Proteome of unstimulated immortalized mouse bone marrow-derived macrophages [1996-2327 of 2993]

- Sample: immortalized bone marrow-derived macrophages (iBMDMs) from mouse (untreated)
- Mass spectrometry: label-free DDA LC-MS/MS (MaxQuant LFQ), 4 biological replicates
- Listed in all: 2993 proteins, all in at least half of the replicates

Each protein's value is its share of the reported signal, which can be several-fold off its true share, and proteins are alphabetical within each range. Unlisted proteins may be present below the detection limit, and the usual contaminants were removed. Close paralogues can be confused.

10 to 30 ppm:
Symbol,Name
Aarsd1,Alanyl-tRNA editing protein Aarsd1
Aatf,Protein AATF
Abcf2,ATP-binding cassette sub-family F member 2
Abcf3,ATP-binding cassette sub-family F member 3
Abhd12,Lysophosphatidylserine lipase ABHD12
Abitram,Protein Abitram
Acad9,"Complex I assembly factor ACAD9, mitochondrial"
Actl6a,Actin-like protein 6A
Adar,Double-stranded RNA-specific adenosine deaminase
Ahcyl2,Putative adenosylhomocysteinase 3
Aida,"Axin interactor, dorsalization-associated protein"
Aif1,Allograft inflammatory factor 1
Akt1s1,Proline-rich AKT1 substrate 1
Aldh1l1,Cytosolic 10-formyltetrahydrofolate dehydrogenase
Aldh6a1,"Methylmalonate-semialdehyde/malonate-semialdehyde dehydrogenase [acylating], mitochondrial"
Alkbh3,Alpha-ketoglutarate-dependent dioxygenase alkB homolog 3
Ap3b1,AP-3 complex subunit beta-1
Apip,Methylthioribulose-1-phosphate dehydratase
Appl2,DCC-interacting protein 13-beta
Arfgap3,ADP-ribosylation factor GTPase-activating protein 3
Arhgap12,Rho GTPase-activating protein 12
Arhgap18,Rho GTPase-activating protein 18
Arhgap9,ArhGAP9
Arid1a,AT-rich interactive domain-containing protein 1A
Asl,Argininosuccinate lyase
Asns,Asparagine synthetase [glutamine-hydrolyzing]
Atg7,Ubiquitin-like modifier-activating enzyme ATG7
Atrx,Transcriptional regulator ATRX
Atxn2,Ataxin-2
Bad,Bcl2-associated agonist of cell death
Bag6,Large proline-rich protein BAG6
Baz1b,Tyrosine-protein kinase BAZ1B
BC035947,BC035947 protein
Bcl10,B-cell lymphoma/leukemia 10
Birc6,Dual E2 ubiquitin-conjugating enzyme/E3 ubiquitin-protein ligase BIRC6
Bmp2k,BMP-2-inducible protein kinase
Brd4/Brd3,Bromodomain-containing protein 4
Bud23,18S rRNA (guanine-N(7))-methyltransferase
Cald1,Caldesmon 1
Card9,Caspase recruitment domain-containing protein 9
Carm1,Histone-arginine methyltransferase CARM1
Cbr3,Carbonyl reductase [NADPH] 3
Cc2d1a,Coiled-coil and C2 domain-containing protein 1A
Ccar1,Cell division cycle and apoptosis regulator protein 1
Ccar2,Cell cycle and apoptosis regulator protein 2
Ccdc88b,Coiled-coil domain-containing protein 88B
Ccnd1,G1/S-specific cyclin-D1
Ccnt1,Cyclin-T1
Cd2bp2,CD2 antigen cytoplasmic tail-binding protein 2
Cd40,Tumor necrosis factor receptor superfamily member 5
Cdc42bpb,Serine/threonine-protein kinase MRCK beta
Cdc42se2,CDC42 small effector protein 2
Cdk6,Cyclin-dependent kinase 6
Cebpz,CCAAT/enhancer-binding protein zeta
Cert1,Ceramide transfer protein
Cherp,Calcium homeostasis endoplasmic reticulum protein
Ciao2a,Cytosolic iron-sulfur assembly component 2A
Ckap4,Cytoskeleton-associated protein 4
Clip1,CAP-Gly domain-containing linker protein 1
Cluh,Clustered mitochondria protein homolog
Cmas,N-acylneuraminate cytidylyltransferase
Cmc1,COX assembly mitochondrial protein homolog
Commd8,COMM domain-containing protein 8
Cope,Coatomer subunit epsilon
Cops4,COP9 signalosome complex subunit 4
Cops7a,COP9 signalosome complex subunit 7a
Cpd,Carboxypeptidase D
Cpsf4,Cleavage and polyadenylation specificity factor subunit 4
Cpt2,"Carnitine O-palmitoyltransferase 2, mitochondrial"
Creld2,Protein disulfide isomerase Creld2
Cryzl1,Quinone oxidoreductase-like protein 1
Csf1r,Macrophage colony-stimulating factor 1 receptor
Cstf1,Cleavage stimulation factor subunit 1
Cttnbp2nl,CTTNBP2 N-terminal-like protein
Cul1,Cullin-1
Cyc1,"Cytochrome c1, heme protein, mitochondrial"
Dap,Death-associated protein 1
Dcaf8,DDB1- and CUL4-associated factor 8
Dctn5,Dynactin subunit 5
Dctn6,Dynactin subunit 6
Ddrgk1,DDRGK domain-containing protein 1
Ddx41,Probable ATP-dependent RNA helicase DDX41
Ddx51,ATP-dependent RNA helicase DDX51
Ddx6,Probable ATP-dependent RNA helicase DDX6
Dennd4c,DENN domain-containing protein 4C
Denr,Density-regulated protein
Derpc,Decreased expression in renal and prostate cancer protein
Dhodh,"Dihydroorotate dehydrogenase (quinone), mitochondrial"
Dhrs4,Dehydrogenase/reductase SDR family member 4
Dhx30,ATP-dependent RNA helicase DHX30
Dis3,Exosome complex exonuclease RRP44
Dnajb1,DnaJ homolog subfamily B member 1
Dnajc3,DnaJ homolog subfamily C member 3
Dnase2,Deoxyribonuclease-2-alpha
Dnpep,Aspartyl aminopeptidase
Dpf2,Zinc finger protein ubi-d4
Dynlt1,Dynein light chain Tctex-type 1
Eif2s3y,"Eukaryotic translation initiation factor 2 subunit 3, Y-linked"
Elf1/Elf2/Elf4,ETS-related transcription factor Elf-1
Emc2,ER membrane protein complex subunit 2
Emsy,BRCA2-interacting transcriptional repressor EMSY
Eno3,Beta-enolase
Eri1,3'-5' exoribonuclease 1
Esyt1,Extended synaptotagmin-1
Exosc1,Exosome complex component CSL4
Exosc2,Exosome complex component RRP4
Exosc3,Exosome complex component RRP40
Fcgr4,Low affinity immunoglobulin gamma Fc region receptor III-A
Fdxr,"NADPH:adrenodoxin oxidoreductase, mitochondrial"
Fech,"Ferrochelatase, mitochondrial"
Foxk1,Forkhead box protein K1
Fxr1,RNA-binding protein FXR1
Fxr2,RNA-binding protein FXR2
Gatm,"Glycine amidinotransferase, mitochondrial"
Gbe1,"1,4-alpha-glucan-branching enzyme"
Gcat,"2-amino-3-ketobutyrate coenzyme A ligase, mitochondrial"
Get3,ATPase GET3
Gins4,DNA replication complex GINS protein SLD5
Gltp,Glycolipid transfer protein
Glyr1,Cytokine-like nuclear factor N-PAC
Gmds,"GDP-mannose 4,6 dehydratase"
Gnl2,Nucleolar GTP-binding protein 2
Golga2,Golgin subfamily A member 2
Golga5,Golgin subfamily A member 5
Gon7,EKC/KEOPS complex subunit GON7
Gopc,Golgi-associated PDZ and coiled-coil motif-containing protein
Gsdmd,Gasdermin-D
Gtf2e1,General transcription factor IIE subunit 1
Gtpbp1,GTP-binding protein 1
Gtpbp4,GTP-binding protein 4
Guf1,"Translation factor Guf1, mitochondrial"
H2ac21,Histone H2A type 2-B
Hagh,"Hydroxyacylglutathione hydrolase, mitochondrial"
Hdac1,Histone deacetylase 1
Hdgfl2,Hepatoma-derived growth factor-related protein 2
Hip1,Huntingtin-interacting protein 1
Hmbs,Porphobilinogen deaminase
Hprt1,Hypoxanthine-guanine phosphoribosyltransferase
Hypk,Huntingtin-interacting protein K
Iba57,"Iron-sulfur cluster assembly factor IBA57, mitochondrial"
Ilk,Scaffold protein ILK
Isca2,"Iron-sulfur cluster assembly 2 homolog, mitochondrial"
Iscu,Iron-sulfur cluster assembly enzyme ISCU
Isoc2a,Isochorismatase domain-containing protein 2A
Isy1,Pre-mRNA-splicing factor ISY1 homolog
Junb,Transcription factor JunB
Kif3a,Kinesin-like protein KIF3A
Kif3b,Kinesin-like protein KIF3B
Krr1,KRR1 small subunit processome component homolog
Ktn1,Kinectin
Lactb,"Serine beta-lactamase-like protein LACTB, mitochondrial"
Letm1,Mitochondrial proton/calcium exchanger protein
Lrch3,DISP complex protein LRCH3
LRWD1,Leucine-rich repeat and WD repeat-containing protein 1
Lsm1,U6 snRNA-associated Sm-like protein LSm1
Lsm4,U6 snRNA-associated Sm-like protein LSm4
Lsm7,U6 snRNA-associated Sm-like protein LSm7
Lyn,Tyrosine-protein kinase Lyn
Macrod1,ADP-ribose glycohydrolase MACROD1
Mak16,Protein MAK16 homolog
Map4k4,Mitogen-activated protein kinase kinase kinase kinase 4
Mccc2,"Methylcrotonoyl-CoA carboxylase beta chain, mitochondrial"
Mcm2,DNA replication licensing factor MCM2
Mcrip1,Mapk-regulated corepressor-interacting protein 1
Me2,"NAD-dependent malic enzyme, mitochondrial"
Mfap1b/Mfap1a,Microfibrillar-associated protein 1B
Mia3,Transport and Golgi organization protein 1 homolog
Micall2,MICAL-like protein 2
Mink1,Misshapen-like kinase 1
Mnat1,CDK-activating kinase assembly factor MAT1
Mphosph10,U3 small nucleolar ribonucleoprotein protein MPP10
Mpst,3-mercaptopyruvate sulfurtransferase
Mre11,Double-strand break repair protein MRE11
Mrpl17,Large ribosomal subunit protein bL17m
Mrpl19,Large ribosomal subunit protein bL19m
Mrpl47,Large ribosomal subunit protein uL29m
Mrtfb,Myocardin-related transcription factor B
Msrb2,"Methionine-R-sulfoxide reductase B2, mitochondrial"
Mtfr1l,Mitochondrial fission regulator 1-like
Mvb12a,Multivesicular body subunit 12A
Naga,Alpha-N-acetylgalactosaminidase
Nagk,N-acetyl-D-glucosamine kinase
Ncapg,"Non-SMC condensin I complex, subunit G"
Nde1/Ndel1,Nuclear distribution protein nudE homolog 1
Ndufa12,NADH dehydrogenase [ubiquinone] 1 alpha subcomplex subunit 12
Ndufa13,NADH dehydrogenase [ubiquinone] 1 alpha subcomplex subunit 13
Nek7,Serine/threonine-protein kinase Nek7
Nelfe,Negative elongation factor E
Nfkb1,Nuclear factor NF-kappa-B p105 subunit
Nhp2,H/ACA ribonucleoprotein complex subunit 2
Niban1,Protein Niban 1
Nkiras2,NF-kappa-B inhibitor-interacting Ras-like protein 2
Nop14,Nucleolar protein 14
Nop16,Nucleolar protein 16
Nop53,Ribosome biogenesis protein NOP53
Nr3c1,Glucocorticoid receptor
Nxf1,Nuclear RNA export factor 1
Ogfr,Opioid growth factor receptor
Osbp,Oxysterol-binding protein 1
Otud6b,Deubiquitinase OTUD6B
Paf1,RNA polymerase II-associated factor 1 homolog
Pafah1b3,Platelet-activating factor acetylhydrolase IB subunit alpha1
Parp14,Protein mono-ADP-ribosyltransferase PARP14
Patl1,Protein PAT1 homolog 1
Pcyt1a,Choline-phosphate cytidylyltransferase A
Pdcd2,Programmed cell death protein 2
Pdlim2,PDZ and LIM domain protein 2
Pdxdc1,Pyridoxal-dependent decarboxylase domain-containing protein 1
Pex19,Peroxisomal biogenesis factor 19
Pfdn5,Prefoldin subunit 5
Phf6,PHD finger protein 6
Phlda3,Pleckstrin homology-like domain family A member 3
Pip4p1,"Type 1 phosphatidylinositol 4,5-bisphosphate 4-phosphatase"
Pir,Pirin
Plcg2,"1-phosphatidylinositol 4,5-bisphosphate phosphodiesterase gamma-2"
Plod3/Plod1,Multifunctional procollagen lysine hydroxylase and glycosyltransferase LH3
Pmpcb,Mitochondrial-processing peptidase subunit beta
Pofut1,GDP-fucose protein O-fucosyltransferase 1
Pole4,DNA polymerase epsilon subunit 4
Pon3,Serum paraoxonase/lactonase 3
Ppa2,"Inorganic pyrophosphatase 2, mitochondrial"
Ppil3,Peptidyl-prolyl cis-trans isomerase-like 3
Ppme1,Protein phosphatase methylesterase 1
Ppp1r11,E3 ubiquitin-protein ligase PPP1R11
Ppp1r12a,Protein phosphatase 1 regulatory subunit 12A
Ppp1r12c,Protein phosphatase 1 regulatory subunit 12C
Ppp1r21,Protein phosphatase 1 regulatory subunit 21
Prcc,Papillary Renal Cell carcinoma (Translocation-associated)
Prkacb/Prkaca,cAMP-dependent protein kinase catalytic subunit beta
Prkcb,Protein kinase C beta type
Prpf40a,Pre-mRNA-processing factor 40 homolog A
Psmb3,Proteasome subunit beta type-3
Psmd12,26S proteasome non-ATPase regulatory subunit 12
Psmd5,26S proteasome non-ATPase regulatory subunit 5
Psmg1,Proteasome assembly chaperone 1
Ptpn7,Tyrosine-protein phosphatase non-receptor type 7
Pum3,Pumilio homolog 3
Qtrt1,Queuine tRNA-ribosyltransferase catalytic subunit 1
Rab21,Ras-related protein Rab-21
Rab3gap1,Rab3 GTPase-activating protein catalytic subunit
Rab5a,Ras-related protein Rab-5A
Rabep1,Rab GTPase-binding effector protein 1
Rabgef1,Rab5 GDP/GTP exchange factor
Rabl6,Rab-like protein 6
Rad50,DNA repair protein RAD50
Rbm10,RNA-binding protein 10
Rbm28,RNA-binding protein 28
Rbm47,RNA-binding protein 47
Rbm5,RNA-binding protein 5
Rbm7,RNA-binding protein 7
Rel,Proto-oncogene c-Rel
Rfc1,Replication factor C subunit 1
Rfc2,Replication factor C subunit 2
Rfc4,Replication factor C subunit 4
Rgs10,Regulator of G-protein signaling 10
Rnf25,E3 ubiquitin-protein ligase RNF25
Rnf40,E3 ubiquitin-protein ligase BRE1B
Rnf7,RING-box protein 2
Rpa1,Replication protein A 70 kDa DNA-binding subunit
Rpl7l1,Large ribosomal subunit protein uL30-like 1
Rpn2,Dolichyl-diphosphooligosaccharide--protein glycosyltransferase subunit 2
Rpp25l,Ribonuclease P protein subunit p25-like protein
Rrm2,Ribonucleoside-diphosphate reductase subunit M2
Rrp15,RRP15-like protein
Rsad2,S-adenosylmethionine-dependent nucleotide dehydratase RSAD2
Rwdd1,RWD domain-containing protein 1
Sash1,SAM and SH3 domain-containing protein 1
Scaf11,SR-related CTD-associated factor 11
Scfd1,Sec1 family domain-containing protein 1
Septin6,Septin-6
Setd3,Actin-histidine N-methyltransferase
Sf3b3,Splicing factor 3B subunit 3
Shc1,SHC-transforming protein 1
Skp1,S-phase kinase-associated protein 1
Slc25a24,Mitochondrial adenyl nucleotide antiporter SLC25A24
Slc4a1ap,"Solute carrier family 4 (anion exchanger), member 1, adaptor protein"
Slx9,Ribosome biogenesis protein SLX9 homolog
Smap2,Stromal membrane-associated protein 2
Smarca4,SWI/SNF-related matrix-associated actin-dependent regulator of chromatin subfamily A member 4
Smarca5,SWI/SNF-related matrix-associated actin-dependent regulator of chromatin subfamily A member 5
Snapin,SNARE-associated protein Snapin
Snrnp200,U5 small nuclear ribonucleoprotein 200 kDa helicase
Snx27,Sorting nexin-27
Spag9,C-Jun-amino-terminal kinase-interacting protein 4
Spast,Spastin
Specc1,Cytospin-B
Speg,Striated muscle-specific serine/threonine-protein kinase
Sphk2,Sphingosine kinase 2
Spred2/Spred1,"Sprouty-related, EVH1 domain-containing protein 2"
Spryd7,SPRY domain-containing protein 7
Srp54,Signal recognition particle subunit SRP54
Srpk1,SRSF protein kinase 1
Stam2,Signal transducing adapter molecule 2
Stfa3,Stefin-3
Strn3,Striatin-3
Strn4,Striatin-4
Szrd1,SUZ RNA-binding domain-containing
Tacc1,Transforming acidic coiled-coil-containing protein 1
Taok3,Serine/threonine-protein kinase TAO3
Tap2,Antigen peptide transporter 2
Tax1bp3,Tax1-binding protein 3
Tbc1d13,TBC1 domain family member 13
Tbl3,Transducin beta-like protein 3
Tfam,"Transcription factor A, mitochondrial"
Timm50,Mitochondrial import inner membrane translocase subunit TIM50
Tjp2,Tight junction protein 2
Tkfc,Triokinase/FMN cyclase
Tnfaip8l2,Tumor necrosis factor alpha-induced protein 8-like protein 2
Tomm7,Mitochondrial import receptor subunit TOM7 homolog
Trip12,E3 ubiquitin-protein ligase TRIP12
Trir,Telomerase RNA component interacting RNase
Tsc22d4,TSC22 domain family protein 4
Tsen2,tRNA-splicing endonuclease subunit Sen2
Tsen34,tRNA-splicing endonuclease subunit Sen34
Ubl7,Ubiquitin-like protein 7
Umps,Uridine 5'-monophosphate synthase
Uprt,Uracil phosphoribosyltransferase homolog
Uqcr10,Cytochrome b-c1 complex subunit 9
Usp4,Ubiquitin carboxyl-terminal hydrolase 4
Utp11,Probable U3 small nucleolar RNA-associated protein 11
Utp14a,U3 small nucleolar RNA-associated protein 14 homolog A
Utp3,Something about silencing protein 10
Vps18,Vacuolar protein sorting-associated protein 18 homolog
Vps37c,Vacuolar protein sorting-associated protein 37C
Wbp4,WW domain-binding protein 4
Wdr12,Ribosome biogenesis protein WDR12
Xaf1,XIAP-associated factor 1
Xrn1,5'-3' exoribonuclease 1
Yy1,Transcriptional repressor protein YY1
Zfr,Zinc finger RNA-binding protein
Znf593,Zinc finger protein 593
Znf638,Zinc finger protein 638